# Mus musculus Snrpd1 Small nuclear ribonucleoprotein Sm D1 [P62315] (entries 1 to 215 of 430)

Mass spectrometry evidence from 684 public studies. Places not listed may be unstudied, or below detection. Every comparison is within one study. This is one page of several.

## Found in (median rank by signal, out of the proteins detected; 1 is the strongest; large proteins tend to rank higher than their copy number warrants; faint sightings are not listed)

• granulosa cells [no. 86 of 3200 (1 study)]
• oocytes and preimplantation embryos [no. 100 of 2600 (1 study)]
• pancreatic cancer organoids [no. 150 of 5100 (1 study)]
• cultured microglia [no. 180 of 7000 (1 study)]
• small cell lung cancer cells [no. 170 of 5700 (1 study)]
• hematopoietic progenitor cells [no. 180 of 6600 (1 study)]
• splenic red pulp macrophages [no. 240 of 6400 (1 study)]
• spinal cord macrophages [no. 280 of 8400 (1 study)]
• forepaw [no. 180 of 3500 (1 study)]
• marginal zone B cells [no. 240 of 4900 (1 study)]
• splenic marginal zone B cells [no. 240 of 4900 (1 study)]
• forebrain excitatory neurons [no. 240 of 4700 (1 study)]
• pluripotent stem cells [no. 340 of 7000 (1 study)]
• Hepa 1-6 cells [no. 330 of 6100 (2 studies, 140 to 520)]
• embryonic cerebral cortex [no. 330 of 6200 (2 studies, 110 to 550)]
• peritoneal macrophages [no. 360 of 6800 (1 study)]
• J774A.1 cells [no. 340 of 5900 (1 study)]
• cortical cultures (Mus musculus with Human alphaherpesvirus 1) [no. 290 of 4100 (1 study)]
• natural killer cells [no. 310 of 4600 (2 studies, 240 to 380)]
• mIMCD-3 cells [no. 330 of 5100 (2 studies, 160 to 500)]
• retinal progenitor cells [no. 330 of 4700 (1 study)]
• CD4+ T cells [no. 410 of 6600 (8 studies, middle half 250 to 1100)]
• BMA3.1A7 cells [no. 400 of 5500 (1 study)]
• cortical cultures [no. 350 of 4200 (1 study)]
• alveolar macrophages [no. 340 of 4000 (1 study)]
• cancer-associated fibroblasts [no. 400 of 5500 (1 study)]
• blood progenitor cells [no. 500 of 8300 (1 study)]
• LSK hematopoietic stem and progenitor cells [no. 220 of 1500 (1 study)]
• dentate gyrus granule cell layer [no. 350 of 3700 (1 study)]
• circle of Willis [no. 370 of 4000 (1 study)]
• thymus [no. 520 of 7800 (3 studies, 280 to 1100)]
• CD8+ T cells [no. 490 of 6500 (15 studies, middle half 280 to 820)]
• spermatocytes [no. 510 of 7000 (1 study)]
• pre-B cells [no. 340 of 3000 (2 studies, 99 to 580)]
• preMegE bone marrow progenitors [no. 400 of 4200 (1 study)]
• IMG microglial cells [no. 550 of 7700 (2 studies, 430 to 680)]
• cortical GFP-negative cells [no. 400 of 3900 (2 studies, 200 to 600)]
• T-cell blasts [no. 410 of 4100 (1 study)]
• bone marrow inflammatory monocytes [no. 520 of 6700 (1 study)]
• primary myoblasts [no. 470 of 5000 (2 studies, 350 to 580)]
• lineage-negative bone marrow cells [no. 430 of 4000 (1 study)]
• preCFU-E bone marrow progenitors [no. 450 of 4400 (1 study)]
• C2C12 myoblasts [no. 280 of 1700 (1 study)]
• mammary tumor cells [no. 360 of 2800 (2 studies, 310 to 420)]
• LM3 cells [no. 520 of 5800 (1 study)]
• small intestine [no. 510 of 5200 (3 studies, 330 to 770)]
• kidney medullary cells [no. 470 of 4200 (1 study)]
• bone marrow-derived dendritic cells [no. 420 of 3200 (1 study)]
• lung adenocarcinoma cells [no. 550 of 5500 (1 study)]
• bone marrow [no. 580 of 6200 (3 studies, 490 to 1200)]
• BV-2 cells [no. 580 of 6000 (5 studies, 250 to 980)]
• paw skin [no. 620 of 6900 (2 studies, 580 to 660)]
• Hoxb8 progenitor cells [no. 520 of 4800 (1 study)]
• head [no. 580 of 5800 (1 study)]
• activated B cells [no. 680 of 7800 (2 studies, 460 to 910)]
• back skin [no. 470 of 3600 (1 study)]
• pancreatic cancer cells [no. 660 of 7100 (1 study)]
• γδT17 cells [no. 620 of 6100 (1 study)]
• somites [no. 700 of 7500 (1 study)]
• EpH4 cells [no. 340 of 1800 (1 study)]
• Y1 cells [no. 470 of 3400 (1 study)]
• T cells [no. 580 of 5100 (4 studies, 360 to 1600)]
• CGR8 cells [no. 630 of 6000 (1 study)]
• round spermatids [no. 650 of 6100 (2 studies, 490 to 800)]
• fetal liver HSPCs [no. 510 of 3800 (1 study)]
• immortalized bone marrow-derived macrophages [no. 560 of 4400 (5 studies, 470 to 1200)]
• bone marrow pro/pre-B cells [no. 540 of 4200 (1 study)]
• primary neurons [no. 820 of 9200 (1 study)]
• embryonic stem cells [no. 600 of 4900 (26 studies, middle half 410 to 1100)]
• anterior presomitic mesoderm [no. 740 of 7500 (1 study)]
• midbrain [no. 610 of 5100 (1 study)]
• Pfa1 cells [no. 560 of 4100 (1 study)]
• MIN6 cells [no. 660 of 5600 (2 studies, 490 to 830)]
• splenic CD4+ T cells [no. 370 of 1700 (1 study)]
• colon crypt stem cells [no. 360 of 1600 (1 study)]
• bone marrow stromal cells [no. 260 of 800 (1 study)]
• embryonic fibroblasts [no. 650 of 4800 (26 studies, middle half 410 to 1300)]
• neuroblastoma tumor [no. 850 of 8200 (2 studies, 750 to 960)]
• induced regulatory T cells [no. 580 of 3800 (1 study)]
• skeletal muscle endothelial cells [no. 270 of 810 (1 study)]
• neural stem cells [no. 600 of 4000 (3 studies, 320 to 1000)]
• iKras PDAC cells [no. 680 of 5100 (1 study)]
• posterior presomitic mesoderm [no. 820 of 7400 (1 study)]
• cytotoxic T cells [no. 780 of 6600 (5 studies, 440 to 960)]
• spleen [no. 780 of 6600 (11 studies, middle half 690 to 1200)]
• colon secretory progenitor cells [no. 330 of 1100 (1 study)]
• Th17 cells [no. 550 of 3100 (1 study)]
• neural retina [no. 780 of 6200 (2 studies, 680 to 890)]
• MutuDC cells [no. 800 of 6400 (1 study)]
• MEF cells [no. 720 of 5100 (1 study)]
• GT1-7 cells [no. 630 of 3700 (1 study)]
• RAW264.7 cells [no. 740 of 5100 (4 studies, 510 to 1300)]
• muscle stem cells [no. 790 of 5900 (2 studies, 640 to 950)]
• colon tuft cells [no. 300 of 830 (1 study)]
• spleen T cells [no. 600 of 3300 (1 study)]
• 3T3-L1 adipocytes [no. 570 of 3000 (1 study)]
• heart endothelial cells [no. 300 of 820 (1 study)]
• tail tendon [no. 500 of 2300 (1 study)]
• spleen B cells [no. 810 of 5900 (2 studies, 740 to 880)]
• Pfa1 embryonic fibroblasts [no. 460 of 1900 (1 study)]
• leukemia stem cells [no. 840 of 6100 (2 studies, 400 to 1300)]
• AML12 cells [no. 700 of 4100 (3 studies, 650 to 840)]
• ileum [no. 680 of 3800 (2 studies, 330 to 1000)]
• hematopoietic stem cells [no. 780 of 5100 (2 studies, 540 to 1000)]
• mesangial cells [no. 660 of 3500 (1 study)]
• neural progenitor cells [no. 540 of 2400 (3 studies, 530 to 920)]
• Hoxb8-derived neutrophils [no. 710 of 3900 (1 study)]
• CT26 cells [no. 520 of 2100 (1 study)]
• large intestine [no. 970 of 7300 (1 study)]
• colon absorptive progenitor cells [no. 460 of 1600 (1 study)]
• Hoxb8-derived macrophages [no. 820 of 5100 (2 studies, 700 to 940)]
• glomerular endothelial cells [no. 730 of 4000 (1 study)]
• colon enterocytes [no. 450 of 1500 (1 study)]
• cerebellum [no. 860 of 5500 (9 studies, middle half 590 to 1600)]
• subcutaneous adipose tissue [no. 1100 of 8700 (1 study)]
• gastruloids [no. 830 of 5000 (1 study)]
• AML cells [no. 880 of 5600 (1 study)]
• NIH-3T3 cells [no. 780 of 4300 (9 studies, middle half 480 to 1300)]
• spermatogonia [no. 1000 of 7300 (1 study)]
• intestinal crypt (Paneth cell-enriched) [no. 380 of 1000 (1 study)]
• intestinal epithelial cells [no. 1000 of 7300 (1 study)]
• microglia [no. 910 of 5600 (10 studies, middle half 380 to 1500)]
• visceral adipose tissue [no. 1100 of 8700 (1 study)]
• jejunum [no. 910 of 5400 (3 studies, 310 to 950)]
• glomeruli [no. 1200 of 9700 (1 study)]
• blood myeloid cells [no. 960 of 6000 (1 study)]
• podocytes [no. 740 of 3500 (1 study)]
• suprachiasmatic nucleus [no. 490 of 1500 (1 study)]
• CLU177 cells [no. 810 of 4100 (1 study)]
• activated splenocytes [no. 910 of 5000 (1 study)]
• cortical neurons [no. 890 of 4900 (7 studies, 440 to 3200)]
• lung endothelial cells [no. 390 of 900 (1 study)]
• B cells [no. 1000 of 6000 (3 studies, 400 to 2800)]
• retina [no. 870 of 4500 (12 studies, middle half 470 to 1400)]
• colon (Mus musculus with Citrobacter rodentium) [no. 900 of 4700 (1 study)]
• bone marrow-derived macrophages [no. 780 of 3600 (13 studies, middle half 640 to 2000)]
• blastocyst [no. 860 of 4300 (4 studies, 530 to 1100)]
• testis [no. 930 of 4800 (8 studies, middle half 720 to 1200)]
• intestinal organoids [no. 910 of 4600 (3 studies, 490 to 1400)]
• cone photoreceptors [no. 450 of 1100 (1 study)]
• small intestine epithelium [no. 880 of 4200 (2 studies, 760 to 990)]
• hippocampal CA pyramidal cell layer [no. 830 of 3800 (1 study)]
• Th2 cells [no. 1100 of 7100 (1 study)]
• thoracic aorta [no. 1200 of 7900 (1 study)]
• striatum [no. 1000 of 5400 (6 studies, 630 to 4700)]
• Ba/F3 cells [no. 970 of 4900 (3 studies, 570 to 1400)]
• cardiac outflow tract [no. 1100 of 6200 (1 study)]
• tenocytes [no. 1100 of 6200 (1 study)]
• activated T cells [no. 680 of 2300 (1 study)]
• Neuro-2a cells [no. 1000 of 5200 (4 studies, 240 to 1300)]
• cecum [no. 930 of 4200 (1 study)]
• skin [no. 750 of 2700 (3 studies, 650 to 1100)]
• preosteoclasts [no. 1100 of 5600 (1 study)]
• osteoclasts [no. 860 of 3400 (1 study)]
• rod photoreceptors [no. 480 of 1100 (1 study)]
• immortalized macrophages [no. 880 of 3400 (2 studies, 650 to 1100)]
• intestinal dendritic cells [no. 360 of 580 (1 study)]
• adipose tissue [no. 1200 of 6500 (1 study)]
• stomach [no. 1300 of 7700 (3 studies, 1200 to 1900)]
• intestinal villus [no. 500 of 1000 (1 study)]
• mixed forebrain culture [no. 900 of 3300 (1 study)]
• bone marrow-derived macrophages (Mus musculus with Mycobacterium avium) [no. 730 of 2100 (1 study)]
• distal colon [no. 1200 of 6000 (1 study)]
• peripheral nerve [no. 860 of 2900 (1 study)]
• monocytic MDSCs [no. 700 of 1900 (1 study)]
• aorta [no. 1100 of 4400 (3 studies, 880 to 1800)]
• inhibitory forebrain neurons [no. 1000 of 3800 (1 study)]
• cornea (Mus musculus with Homo sapiens) [no. 470 of 830 (1 study)]
• calvarial osteoblasts [no. 1100 of 4800 (1 study)]
• peritoneal mast cells [no. 1100 of 4700 (1 study)]
• C2C12 cells [no. 1300 of 6100 (2 studies, 870 to 1700)]
• peritoneal exudate cells [no. 1100 of 4700 (1 study)]
• proximal colon [no. 1300 of 5900 (1 study)]
• cortical astrocytes [no. 570 of 1200 (1 study)]
• colon [no. 980 of 3400 (11 studies, middle half 860 to 1200)]
• lung neutrophils [no. 1100 of 4000 (2 studies, 680 to 1400)]
• bone marrow neutrophils [no. 1000 of 3700 (4 studies, 510 to 1500)]
• brown adipose tissue [no. 1100 of 4600 (7 studies, 920 to 2800)]
• gonadal adipose tissue [no. 1400 of 6400 (1 study)]
• cornea [no. 540 of 1000 (2 studies, 460 to 610)]
• intestinal crypts [no. 1000 of 3800 (2 studies, 1000 to 1100)]
• cortical neurons (Mus musculus with West Nile virus) [no. 1200 of 4800 (1 study)]
• cerebral microvessels [no. 820 of 2300 (1 study)]
• lung [no. 1300 of 5800 (17 studies, middle half 950 to 1500)]
• lymph node fibroblastic reticular cells [no. 910 of 2800 (1 study)]
• olfactory bulb [no. 1000 of 3600 (3 studies, 730 to 1700)]
• brainstem [no. 1200 of 5000 (2 studies, 830 to 1600)]
• C2C12 myotubes [no. 1100 of 3700 (4 studies, 170 to 1700)]
• cortical thymic epithelial cells [no. 950 of 2900 (1 study)]
• bone marrow monocytes [no. 1100 of 4100 (1 study)]
• dorsal root ganglion [no. 1700 of 8800 (2 studies, 1500 to 1900)]
• hepatocellular carcinoma tumor [no. 590 of 1100 (1 study)]
• pulmonary artery smooth muscle cells [no. 860 of 2200 (1 study)]
• ovary [no. 1500 of 6900 (2 studies, 1300 to 1800)]
• dorsal root ganglion macrophages [no. 800 of 1900 (1 study)]
• oocytes [no. 1100 of 3600 (4 studies, 810 to 1300)]
• pancreas [no. 1600 of 7000 (3 studies, 1200 to 1800)]
• intestinal smooth muscle [no. 600 of 960 (1 study)]
• kidney (Mus musculus with Mouse kidney parvovirus) [no. 890 of 2100 (1 study)]
• saliva [no. 1000 of 2700 (1 study)]
• RIL-175 cells [no. 860 of 1900 (1 study)]
• hippocampal graft (Homo sapiens with Mus musculus) [no. 1700 of 7600 (1 study)]
• spinal cord [no. 1200 of 3500 (3 studies, 870 to 3900)]
• back skin dermis [no. 890 of 1900 (1 study)]
• sciatic nerve [no. 1500 of 5500 (6 studies, 1000 to 3200)]
• morula [no. 1200 of 3500 (2 studies, 760 to 1700)]
• macrophages [no. 1600 of 5500 (2 studies, 1300 to 1800)]
• cochlea [no. 810 of 1500 (1 study)]
• motor cortex [no. 960 of 2100 (1 study)]
• NCU10K cells [no. 1300 of 3600 (1 study)]
• glomerulus [no. 1400 of 4200 (5 studies, 520 to 2400)]
• naive CD8+ T cells [no. 1500 of 4700 (2 studies, 420 to 2500)]
• liver endothelial cells [no. 1400 of 4100 (1 study)]
• hippocampal slice culture [no. 900 of 1800 (1 study)]
• kidney glomerulus [no. 2000 of 8800 (1 study)]